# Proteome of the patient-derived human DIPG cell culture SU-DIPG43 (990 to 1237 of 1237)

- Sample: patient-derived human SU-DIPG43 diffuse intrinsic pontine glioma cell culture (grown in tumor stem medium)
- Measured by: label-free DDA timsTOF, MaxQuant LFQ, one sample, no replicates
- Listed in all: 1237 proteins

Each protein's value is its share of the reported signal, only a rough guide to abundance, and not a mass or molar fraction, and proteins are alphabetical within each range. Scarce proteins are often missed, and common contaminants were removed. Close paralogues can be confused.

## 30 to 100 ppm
- AARS1 (Alanine--tRNA ligase, cytoplasmic)
- ABHD11 (sn-1-specific diacylglycerol lipase ABHD11)
- ACAA1 (3-ketoacyl-CoA thiolase, peroxisomal)
- ACOT9 (Acyl-coenzyme A thioesterase 9, mitochondrial)
- ACP1 (Low molecular weight phosphotyrosine protein phosphatase)
- ACSL3 (Fatty acid CoA ligase Acsl3)
- ACTL6A (Actin-like protein 6A)
- ACTN1 (Alpha-actinin-1)
- AGPS (Alkyldihydroxyacetonephosphate synthase, peroxisomal)
- AHNAK (Neuroblast differentiation-associated protein AHNAK)
- AIDA (Axin interactor, dorsalization-associated protein)
- AIMP1 (Aminoacyl tRNA synthase complex-interacting multifunctional protein 1)
- ALDH18A1 (Delta-1-pyrroline-5-carboxylate synthase)
- ALDH4A1 (Delta-1-pyrroline-5-carboxylate dehydrogenase, mitochondrial)
- ALDH6A1 (Methylmalonate-semialdehyde/malonate-semialdehyde dehydrogenase [acylating], mitochondrial)
- ANP32B (Acidic leucine-rich nuclear phosphoprotein 32 family member B)
- AP2B1 (AP-2 complex subunit beta)
- AQR (RNA helicase aquarius)
- ARCN1 (Coatomer subunit delta)
- ASAH1 (Acid ceramidase)
- ATAD2B (ATPase family AAA domain-containing protein 2B)
- ATP13A1 (Endoplasmic reticulum transmembrane helix translocase)
- ATXN2L (Ataxin-2-like protein)
- B2M (Beta-2-microglobulin)
- BCAT1 (Branched-chain-amino-acid aminotransferase, cytosolic)
- BCKDHA (2-oxoisovalerate dehydrogenase subunit alpha, mitochondrial)
- BCLAF1 (Bcl-2-associated transcription factor 1)
- BTF3L4 (Transcription factor BTF3 homolog 4)
- CAD (Multifunctional protein CAD)
- CCAR1 (Cell division cycle and apoptosis regulator protein 1)
- CDC5L (Cell division cycle 5-like protein)
- CDH2 (Cadherin-2)
- CELF2 (CUGBP Elav-like family member 2)
- CENPV (Centromere protein V)
- CEP170 (Centrosomal protein of 170 kDa)
- CLIP2 (CAP-Gly domain-containing linker protein 2)
- CLPP (ATP-dependent Clp protease proteolytic subunit, mitochondrial)
- CMPK1 (UMP-CMP kinase)
- CNOT1 (CCR4-NOT transcription complex subunit 1)
- COPB1 (Coatomer subunit beta)
- COQ8B (Atypical kinase COQ8B, mitochondrial)
- CPVL (Probable serine carboxypeptidase CPVL)
- CSK (Tyrosine-protein kinase CSK)
- CSNK2A2 (Casein kinase II subunit alpha')
- CSTF2 (Cleavage stimulation factor subunit 2)
- CTNNA2 (Catenin alpha-2)
- CTNND1 (Catenin delta-1)
- CYB5R1 (NADH-cytochrome b5 reductase 1)
- CYFIP1 (Cytoplasmic FMR1-interacting protein 1)
- DARS1 (Aspartate--tRNA ligase, cytoplasmic)
- DCTN1 (Dynactin subunit 1)
- DDB1 (DNA damage-binding protein 1)
- DDX19A (ATP-dependent RNA helicase DDX19A)
- DHX30 (ATP-dependent RNA helicase DHX30)
- DNM3 (Dynamin-3)
- DPM1 (Dolichol-phosphate mannosyltransferase subunit 1)
- DPYSL4 (Dihydropyrimidinase-related protein 4)
- DRAP1 (Dr1-associated corepressor)
- DUT (Deoxyuridine 5'-triphosphate nucleotidohydrolase, mitochondrial)
- EIF2B4 (Translation initiation factor eIF2B subunit delta)
- EIF5 (Eukaryotic translation initiation factor 5)
- ENDOD1 (Endonuclease domain-containing 1 protein)
- FAF2 (FAS-associated factor 2)
- FAM89A (Protein FAM89A)
- FARSA (Phenylalanine--tRNA ligase alpha subunit)
- FLOT1 (Flotillin-1)
- GART (Trifunctional purine biosynthetic protein adenosine-3)
- GATAD2A (Transcriptional repressor p66-alpha)
- GFM1 (Elongation factor G, mitochondrial)
- GLB1 (Beta-galactosidase)
- GLO1 (Lactoylglutathione lyase)
- GLYR1 (Cytokine-like nuclear factor N-PAC)
- GMPS (GMP synthase [glutamine-hydrolyzing])
- GOLIM4 (Golgi integral membrane protein 4)
- GPX7 (Glutathione peroxidase 7)
- GSPT1 (Eukaryotic peptide chain release factor GTP-binding subunit ERF3A)
- HDHD5 (Haloacid dehalogenase-like hydrolase domain-containing 5)
- HDLBP (Vigilin)
- HIP1 (Huntingtin-interacting protein 1)
- HMGCS1 (Hydroxymethylglutaryl-CoA synthase, cytoplasmic)
- IAH1 (Isoamyl acetate-hydrolyzing esterase 1 homolog)
- IARS1 (Isoleucine--tRNA ligase, cytoplasmic)
- IDH3B (Isocitrate dehydrogenase [NAD] subunit beta, mitochondrial)
- IGFBP2 (Insulin-like growth factor-binding protein 2)
- IRF2BPL (Probable E3 ubiquitin-protein ligase IRF2BPL)
- JMJD6 (Bifunctional arginine demethylase and lysyl-hydroxylase JMJD6)
- KDM3B (Lysine-specific demethylase 3B)
- KIDINS220 (Kinase D-interacting substrate of 220 kDa)
- KIF21A (Kinesin-like protein KIF21A)
- KMT2A (Histone-lysine N-methyltransferase 2A)
- LAMC1 (Laminin subunit gamma-1)
- LIG3 (DNA ligase 3)
- LMNB2 (Lamin-B2)
- LRP1 (Prolow-density lipoprotein receptor-related protein 1)
- MARS1 (Methionine--tRNA ligase, cytoplasmic)
- MCM3 (DNA replication licensing factor MCM3)
- MCM4 (DNA replication licensing factor MCM4)
- MDH1 (Malate dehydrogenase, cytoplasmic)
- MDK (Midkine)
- MED15 (Mediator of RNA polymerase II transcription subunit 15)
- MEMO1 (Protein MEMO1)
- MICAL1 ([F-actin]-monooxygenase MICAL1)
- MMTAG2 (Multiple myeloma tumor-associated protein 2)
- MRPS11 (Small ribosomal subunit protein uS11m)
- MRPS22 (Small ribosomal subunit protein mS22)
- MRPS23 (Small ribosomal subunit protein mS23)
- MRPS31 (Small ribosomal subunit protein mS31)
- MTCL3 (Microtubule cross-linking factor 3)
- MYBBP1A (Myb-binding protein 1A)
- MYH14 (Myosin-14)
- MYO6 (Unconventional myosin-VI)
- NAGA (Alpha-N-acetylgalactosaminidase)
- NANS (N-acetylneuraminate-9-phosphate synthase)
- NAT10 (RNA cytidine acetyltransferase)
- NDRG1 (Protein NDRG1)
- NDRG3 (Protein NDRG3)
- NDUFA9 (NADH dehydrogenase [ubiquinone] 1 alpha subcomplex subunit 9, mitochondrial)
- NDUFB10 (NADH dehydrogenase [ubiquinone] 1 beta subcomplex subunit 10)
- NDUFS1 (NADH-ubiquinone oxidoreductase 75 kDa subunit, mitochondrial)
- NELFCD (Negative elongation factor C/D)
- NENF (Neudesin)
- NFIX (Nuclear factor 1 X-type)
- NMT1 (Glycylpeptide N-tetradecanoyltransferase 1)
- NOP16 (Nucleolar protein 16)
- NOP58 (Nucleolar protein 58)
- NOVA1 (RNA-binding protein Nova-1)
- NPEPPS (Puromycin-sensitive aminopeptidase)
- NUP205 (Nuclear pore complex protein Nup205)
- NUP98 (Nuclear pore complex protein Nup98-Nup96)
- OGA (Protein O-GlcNAcase)
- PDCD11 (Protein RRP5 homolog)
- PDCD5 (Programmed cell death protein 5)
- PFAS (Phosphoribosylformylglycinamidine synthase)
- PFKL (ATP-dependent 6-phosphofructokinase, liver type)
- PFKM (ATP-dependent 6-phosphofructokinase, muscle type)
- PIN1 (Peptidyl-prolyl cis-trans isomerase NIMA-interacting 1)
- PKN1 (Serine/threonine-protein kinase N1)
- PLRG1 (Pleiotropic regulator 1)
- PMPCA (Mitochondrial-processing peptidase subunit alpha)
- POLR2A (DNA-directed RNA polymerase II subunit RPB1)
- POLR2B (DNA-directed RNA polymerase II subunit RPB2)
- PPOX (Protoporphyrinogen oxidase)
- PRPF3 (U4/U6 small nuclear ribonucleoprotein Prp3)
- PRPF31 (U4/U6 small nuclear ribonucleoprotein Prp31)
- PRPF8 (Pre-mRNA-processing-splicing factor 8)
- PRRC2C (Protein PRRC2C)
- PSAP (Prosaposin)
- PSAT1 (Phosphoserine aminotransferase)
- PSMA7 (Proteasome subunit alpha type-7)
- PSMC4 (26S proteasome regulatory subunit 6B)
- PSMD13 (26S proteasome non-ATPase regulatory subunit 13)
- PSMD6 (26S proteasome non-ATPase regulatory subunit 6)
- PSME1 (Proteasome activator complex subunit 1)
- PSPC1 (Paraspeckle component 1)
- RAD50 (DNA repair protein RAD50)
- RBM12 (RNA-binding protein 12)
- RFC1 (Replication factor C subunit 1)
- RHOT2 (Mitochondrial Rho GTPase 2)
- RPA2 (Replication protein A 32 kDa subunit)
- RRP8 (Ribosomal RNA-processing protein 8)
- SCRIB (Protein scribble homolog)
- SEC16A (Protein transport protein Sec16A)
- SEC61A1 (Protein transport protein Sec61 subunit alpha isoform 1)
- SEPTIN11 (Septin-11)
- SLC25A11 (Mitochondrial 2-oxoglutarate/malate carrier protein)
- SLC4A4 (Electrogenic sodium bicarbonate cotransporter 1)
- SLIT1 (Slit homolog 1 protein)
- SLTM (SAFB-like transcription modulator)
- SMARCC2 (SWI/SNF complex subunit SMARCC2)
- SMC2 (Structural maintenance of chromosomes protein 2)
- SMC4 (Structural maintenance of chromosomes protein 4)
- SRPRA (Signal recognition particle receptor subunit alpha)
- SRRM1 (Serine/arginine repetitive matrix protein 1)
- STRAP (Serine-threonine kinase receptor-associated protein)
- STUB1 (E3 ubiquitin-protein ligase CHIP)
- SUN2 (SUN domain-containing protein 2)
- TFAM (Transcription factor A, mitochondrial)
- TIMM44 (Mitochondrial import inner membrane translocase subunit TIM44)
- TMED10 (Transmembrane emp24 domain-containing protein 10)
- TMEM106B (Transmembrane protein 106B)
- TMEM120A (Transmembrane protein 120A)
- TMEM14C (Transmembrane protein 14C)
- TMTC3 (Protein O-mannosyl-transferase TMTC3)
- TOMM7 (Mitochondrial import receptor subunit TOM7 homolog)
- TPM4 (Tropomyosin alpha-4 chain)
- TREX1 (Three-prime repair exonuclease 1)
- U2SURP (U2 snRNP-associated SURP motif-containing protein)
- UBAP2L (Ubiquitin-associated protein 2-like)
- UCK2 (Uridine-cytidine kinase 2)
- UGDH (UDP-glucose 6-dehydrogenase)
- UGGT1 (UDP-glucose:glycoprotein glucosyltransferase 1)
- UROD (Uroporphyrinogen decarboxylase)
- VASP (Vasodilator-stimulated phosphoprotein)
- VPS4A (Vacuolar protein sorting-associated protein 4A)
- WIZ (Protein Wiz)
- YTHDC1 (YTH domain-containing protein 1)
- YWHAG (14-3-3 protein gamma)
- ZMYND8 (MYND-type zinc finger-containing chromatin reader ZMYND8)
- ZNF316 (Zinc finger protein 316)
- ZNF462 (Zinc finger protein 462)
- ZNF638 (Zinc finger protein 638)
- ZNF787 (Zinc finger protein 787)

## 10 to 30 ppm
- ACOX1 (Peroxisomal acyl-coenzyme A oxidase 1)
- AKAP12 (A-kinase anchor protein 12)
- ATAT1 (Alpha-tubulin N-acetyltransferase 1)
- ATP6V0D1 (V-type proton ATPase subunit d 1)
- BCAN (Brevican core protein)
- COL6A1 (Collagen alpha-1(VI) chain)
- CYFIP2 (Cytoplasmic FMR1-interacting protein 2)
- DDX23 (Probable ATP-dependent RNA helicase DDX23)
- EIF2S3/EIF2S3B (Eukaryotic translation initiation factor 2 subunit 3)
- FKBP4 (Peptidyl-prolyl cis-trans isomerase FKBP4)
- FLNB (Filamin-B)
- FN3K (Fructosamine-3-kinase)
- GCN1 (Stalled ribosome sensor GCN1)
- HEXA (Beta-hexosaminidase subunit alpha)
- HMOX2 (Heme oxygenase 2)
- HSPA4 (Heat shock 70 kDa protein 4)
- HUWE1 (E3 ubiquitin-protein ligase HUWE1)
- IGF2R (Cation-independent mannose-6-phosphate receptor)
- LPCAT1 (Lysophosphatidylcholine acyltransferase 1)
- MAP1A (Microtubule-associated protein 1A)
- MAP4 (Microtubule-associated protein 4)
- MAZ (Myc-associated zinc finger protein)
- MRC2 (C-type mannose receptor 2)
- NAGLU (Alpha-N-acetylglucosaminidase)
- NAPG (Gamma-soluble NSF attachment protein)
- NPLOC4 (Nuclear protein localization protein 4 homolog)
- NQO1 (NAD(P)H dehydrogenase [quinone] 1)
- NUP155 (Nuclear pore complex protein Nup155)
- NUP188 (Nucleoporin NUP188)
- PDXK (Pyridoxal kinase)
- PGM1 (Phosphoglucomutase-1)
- RANBP2 (E3 SUMO-protein ligase RanBP2)
- RARS1 (Arginine--tRNA ligase, cytoplasmic)
- RDH13 (Retinol dehydrogenase 13)
- SACM1L (Phosphatidylinositol-3-phosphatase SAC1)
- SMCHD1 (Structural maintenance of chromosomes flexible hinge domain-containing protein 1)
- SSB (Lupus La protein)
- SV2A (Synaptic vesicle glycoprotein 2A)
- TOMM70 (Mitochondrial import receptor subunit TOM70)
- TPR (Nucleoprotein TPR)
- TRIP12 (E3 ubiquitin-protein ligase TRIP12)
- TTLL12 (Tubulin--tyrosine ligase-like protein 12)
- UPF1 (Regulator of nonsense transcripts 1)
- VPS45 (Vacuolar protein sorting-associated protein 45)
- XPO1 (Exportin-1)

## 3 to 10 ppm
- IQGAP1 (Ras GTPase-activating-like protein IQGAP1)